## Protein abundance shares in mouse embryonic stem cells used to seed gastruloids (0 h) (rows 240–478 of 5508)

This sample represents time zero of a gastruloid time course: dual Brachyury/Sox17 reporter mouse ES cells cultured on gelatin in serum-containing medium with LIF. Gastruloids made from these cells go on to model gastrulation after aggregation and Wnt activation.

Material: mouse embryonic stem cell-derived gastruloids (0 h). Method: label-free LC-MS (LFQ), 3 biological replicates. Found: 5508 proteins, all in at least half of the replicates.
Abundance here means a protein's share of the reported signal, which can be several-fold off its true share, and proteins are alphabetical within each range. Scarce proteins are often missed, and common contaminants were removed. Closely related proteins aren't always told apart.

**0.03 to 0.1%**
Alanine--tRNA ligase, cytoplasmic (Aars1); ATP-binding cassette sub-family E member 1 (Abce1); ATP-binding cassette sub-family F member 2 (Abcf2); Aconitate hydratase, mitochondrial (Aco2); Alpha-actinin-1 (Actn1); Alcohol dehydrogenase class-3 (Adh5); AHNAK nucleoprotein (Ahnak); Activator of 90 kDa heat shock protein ATPase homolog 1 (Ahsa1); Aldehyde dehydrogenase, mitochondrial (Aldh2); Acidic leucine-rich nuclear phosphoprotein 32 family member B (Anp32b); Annexin (Anxa6); AP-2 complex subunit beta (Ap2b1); ADP-ribosylation factor 1 (Arf1); Asparagine synthetase [glutamine-hydrolyzing] (Asns); Sodium/potassium-transporting ATPase subunit alpha-1 (Atp1a1); Sarcoplasmic/endoplasmic reticulum calcium ATPase 2 (Atp2a2).
ATP synthase F(1) complex subunit gamma, mitochondrial (Atp5f1c); ATP synthase peripheral stalk subunit d, mitochondrial (Atp5pd); ATP synthase peripheral stalk subunit OSCP, mitochondrial (Atp5po); Ataxin-10 (Atxn10); Bleomycin hydrolase (Blmh); Transcription factor BTF3 (Btf3); Carbonic anhydrase 2 (Ca2); Calreticulin (Calr); Adenylyl cyclase-associated protein 1 (Cap1); Caprin-1 (Caprin1); Chromodomain-helicase-DNA-binding protein 4 (Chd4); CCHC-type zinc finger nucleic acid binding protein (Cnbp); Calponin-3 (Cnn3); Coatomer subunit alpha (Copa); Coatomer subunit beta (Copb1); Citrate synthase, mitochondrial (Cs).
C-terminal-binding protein 2 (Ctbp2); Catenin beta-1 (Ctnnb1); CTP synthase 1 (Ctps1); Cullin-4B (Cul4b); Aspartate--tRNA ligase, cytoplasmic (Dars1); ATP-dependent RNA helicase DDX1 (Ddx1); ATP-dependent RNA helicase DHX15 (Dhx15); DnaJ homolog subfamily C member 7 (Dnajc7); Dynamin-1-like protein (Dnm1l); Destrin (Dstn); Eukaryotic translation initiation factor 1A, X-chromosomal (Eif1ax); Eukaryotic translation initiation factor 2A (Eif2a); Eukaryotic translation initiation factor 2 subunit 2 (Eif2s2); Eukaryotic translation initiation factor 3 subunit B (Eif3b); Eukaryotic translation initiation factor 3 subunit D (Eif3d); Eukaryotic translation initiation factor 3 subunit E (Eif3e).
Eukaryotic translation initiation factor 3 subunit F (Eif3f); Eukaryotic translation initiation factor 3 subunit H (Eif3h); Eukaryotic translation initiation factor 3 subunit I (Eif3i); Eukaryotic translation initiation factor 3 subunit L (Eif3l); Eukaryotic translation initiation factor 4B (Eif4b); ELAV-like protein 1 (Elavl1); Eukaryotic peptide chain release factor subunit 1 (Etf1); Electron transfer flavoprotein subunit alpha, mitochondrial (Etfa); Ezrin (Ezr); rRNA 2'-O-methyltransferase fibrillarin (Fbl); Farnesyl pyrophosphate synthase (Fdps); Peptidyl-prolyl cis-trans isomerase FKBP3 (Fkbp3); RNA-binding protein FXR1 (Fxr1); Ras GTPase-activating protein-binding protein 2 (G3bp2); Neutral alpha-glucosidase AB (Ganab); Glycine--tRNA ligase (Gars1).
Stalled ribosome sensor GCN1 (Gcn1); Gem-associated protein 5 (Gemin5); Glycine dehydrogenase (decarboxylating), mitochondrial (Gldc); Glutaredoxin-3 (Glrx3); GMP synthase [glutamine-hydrolyzing] (Gmps); Guanine nucleotide-binding protein-like 3 (Gnl3); Aspartate aminotransferase, cytoplasmic (Got1); Gelsolin (Gsn); Histone H1.1 (H1-1); Histone H1.3 (H1-3); Histone deacetylase 1 (Hdac1); Vigilin (Hdlbp); Hexokinase-2 (Hk2); Hydroxymethylglutaryl-CoA synthase, cytoplasmic (Hmgcs1); Heterogeneous nuclear ribonucleoprotein D0 (Hnrnpd); Hypoxia up-regulated protein 1 (Hyou1).
Isoleucine--tRNA ligase, cytoplasmic (Iars1); Isocitrate dehydrogenase [NADP] cytoplasmic (Idh1); Interleukin enhancer-binding factor 3 (Ilf3); MICOS complex subunit Mic60 (Immt); Ras GTPase-activating-like protein IQGAP1 (Iqgap1); Far upstream element-binding protein 2 (Khsrp); Keratin, type I cytoskeletal 18 (Krt18); Cytosol aminopeptidase (Lap3); La-related protein 1 (Larp1); Leucine--tRNA ligase, cytoplasmic (Lars1); LIM and SH3 domain protein 1 (Lasp1); L-lactate dehydrogenase B chain (Ldhb); DNA ligase 1 (Lig1); Leucine-rich repeat-containing protein 59 (Lrrc59); Microtubule-actin cross-linking factor 1, isoforms 1/2/3/4 (Macf1); Microtubule-associated protein 4 (Map4).
Methionine--tRNA ligase, cytoplasmic (Mars1); S-adenosylmethionine synthase isoform type-2 (Mat2a); DNA replication licensing factor MCM2 (Mcm2); DNA replication licensing factor MCM4 (Mcm4); Malate dehydrogenase, cytoplasmic (Mdh1); Midasin (Mdn1); Macrophage migration inhibitory factor (Mif); Proliferation marker protein Ki-67 (Mki67); N-alpha-acetyltransferase 15, NatA auxiliary subunit (Naa15); Nascent polypeptide-associated complex subunit alpha (Naca); Nucleosome assembly protein 1-like 1 (Nap1l1); RNA cytidine acetyltransferase (Nat10); E3 ubiquitin-protein ligase NEDD4 (Nedd4); 28S rRNA (cytosine-C(5))-methyltransferase (Nop2); Nucleolar protein 58 (Nop58); Puromycin-sensitive aminopeptidase (Npepps).
RNA cytosine C(5)-methyltransferase NSUN2 (Nsun2); FMR1-interacting protein NUFIP2 (Nufip2); Nuclear mitotic apparatus protein 1 (Numa1); Nuclear pore complex protein Nup93 (Nup93); Parkinson disease protein 7 homolog (Park7); Protein RRP5 homolog (Pdcd11); Pyruvate dehydrogenase E1 component subunit alpha, somatic form, mitochondrial (Pdha1); Protein disulfide-isomerase A4 (Pdia4); Protein disulfide-isomerase A6 (Pdia6); Phosphatidylethanolamine-binding protein 1 (Pebp1); Phosphoribosylformylglycinamidine synthase (Pfas); ATP-dependent 6-phosphofructokinase, liver type (Pfkl); 6-phosphogluconate dehydrogenase, decarboxylating (Pgd); Prohibitin 1 (Phb1); D-3-phosphoglycerate dehydrogenase (Phgdh); Plectin (Plec).
inorganic diphosphatase (Ppa1); Peptidyl-prolyl cis-trans isomerase D (Ppid); Serine/threonine-protein phosphatase PP1-alpha catalytic subunit (Ppp1ca); Peroxiredoxin-2 (Prdx2); Pre-mRNA-processing factor 19 (Prpf19); PC4 and SFRS1-interacting protein (Psip1); Proteasome subunit alpha type-1 (Psma1); Proteasome subunit alpha type-3 (Psma3); Proteasome subunit alpha type-4 (Psma4); Proteasome subunit alpha type-5 (Psma5); Proteasome subunit alpha type-6 (Psma6); Proteasome subunit alpha type-7 (Psma7); Proteasome subunit beta type-1 (Psmb1); 26S proteasome regulatory subunit 4 (Psmc1); 26S proteasome regulatory subunit 7 (Psmc2); 26S proteasome regulatory subunit 6A (Psmc3).
26S proteasome regulatory subunit 6B (Psmc4); 26S proteasome regulatory subunit 8 (Psmc5); 26S proteasome regulatory subunit 10B (Psmc6); 26S proteasome non-ATPase regulatory subunit 1 (Psmd1); 26S proteasome non-ATPase regulatory subunit 12 (Psmd12); 26S proteasome non-ATPase regulatory subunit 13 (Psmd13); 26S proteasome non-ATPase regulatory subunit 3 (Psmd3); 26S proteasome non-ATPase regulatory subunit 6 (Psmd6); Prostaglandin E synthase 3 (Ptges3); Glutamine--tRNA ligase (Qars1); small monomeric GTPase (Rab1a); Ran-specific GTPase-activating protein (Ranbp1); E3 SUMO-protein ligase RanBP2 (Ranbp2); Ran GTPase-activating protein 1 (Rangap1); RNA binding motif protein, X-linked-like-1 (Rbmxl1); Transforming protein RhoA (Rhoa).
Telomere-associated protein RIF1 (Rif1); Large ribosomal subunit protein uL16 (Rpl10/Rpl10l); Large ribosomal subunit protein eL14 (Rpl14); Large ribosomal subunit protein uL22 (Rpl17); Large ribosomal subunit protein eL19 (Rpl19); Large ribosomal subunit protein eL21 (Rpl21); Large ribosomal subunit protein eL22 (Rpl22); Large ribosomal subunit protein eL24 (Rpl24); Large ribosomal subunit protein eL30 (Rpl30); Large ribosomal subunit protein eL32 (Rpl32); Large ribosomal subunit protein eL34 (Rpl34); Large ribosomal subunit protein uL29 (Rpl35); Large ribosomal subunit protein eL33 (Rpl35a); Large ribosomal subunit protein eL36 (Rpl36); Large ribosomal subunit protein eL43 (Rpl37a); Large ribosomal subunit protein P1 (Rplp1).
Large ribosomal subunit protein P2 (Rplp2); Dolichyl-diphosphooligosaccharide--protein glycosyltransferase subunit 1 (Rpn1); Small ribosomal subunit protein uS12 (Rps23); Small ribosomal subunit protein eS26 (Rps26); Small ribosomal subunit protein eS27 (Rps27); Small ribosomal subunit protein eS28 (Rps28); Ribonucleoside-diphosphate reductase large subunit (Rrm1); RRP12-like protein (Rrp12); Ribosomal L1 domain-containing protein 1 (Rsl1d1); RNA-splicing ligase RtcB homolog (Rtcb); Reticulon-4 (Rtn4); RuvB-like 1 (Ruvbl1); RuvB-like 2 (Ruvbl2); SUMO-activating enzyme subunit 1 (Sae1); Succinate dehydrogenase [ubiquinone] flavoprotein subunit, mitochondrial (Sdha); Splicing factor 1 (Sf1).
Splicing factor 3A subunit 1 (Sf3a1); Splicing factor 3B subunit 2 (Sf3b2); Splicing factor 3B subunit 3 (Sf3b3); Serine hydroxymethyltransferase, cytosolic (Shmt1); Solute carrier family 25 member 3 (Slc25a3); SWI/SNF-related matrix-associated actin-dependent regulator of chromatin subfamily A member 5 (Smarca5); SWI/SNF complex subunit SMARCC1 (Smarcc1); Structural maintenance of chromosomes protein 2 (Smc2); Staphylococcal nuclease domain-containing protein 1 (Snd1); Small nuclear ribonucleoprotein Sm D2 (Snrpd2); Superoxide dismutase [Cu-Zn] (Sod1); Spermidine synthase (Srm); Serine/arginine repetitive matrix protein 2 (Srrm2); Serrate RNA effector molecule homolog (Srrt); Serine/arginine-rich splicing factor 1 (Srsf1); Serine/arginine-rich splicing factor 3 (Srsf3).
Serine/arginine-rich splicing factor 6 (Srsf6); Lupus La protein homolog (Ssb); FACT complex subunit SSRP1 (Ssrp1); Hsc70-interacting protein (St13); Serine-threonine kinase receptor-associated protein (Strap); Protein SGT1 homolog (Sugt1); Small ubiquitin-related modifier 2 (Sumo2); Transcription elongation factor SPT5 (Supt5h); Heterogeneous nuclear ribonucleoprotein Q (Syncrip); Transgelin-2 (Tagln2); TAR DNA-binding protein 43 (Tardbp); Transcription elongation factor A protein 1 (Tcea1); L-threonine 3-dehydrogenase, mitochondrial (Tdh); Transferrin receptor protein 1 (Tfrc); Thimet oligopeptidase (Thop1); Talin-1 (Tln1).
Transportin-1 (Tnpo1); DNA topoisomerase 1 (Top1); Tropomyosin 1, alpha (Tpm1); Heat shock protein 75 kDa, mitochondrial (Trap1); Elongation factor Tu, mitochondrial (Tufm); Thioredoxin (Txn); Thioredoxin reductase 1, cytoplasmic (Txnrd1); SUMO-activating enzyme subunit 2 (Uba2); E3 ubiquitin-protein ligase UBR4 (Ubr4); Uridine 5'-monophosphate synthase (Umps); Regulator of nonsense transcripts 1 (Upf1); Cytochrome b-c1 complex subunit 2, mitochondrial (Uqcrc2); Ubiquitin carboxyl-terminal hydrolase 9X (Usp9x); Non-selective voltage-gated ion channel VDAC2 (Vdac2); 14-3-3 protein beta/alpha (Ywhab).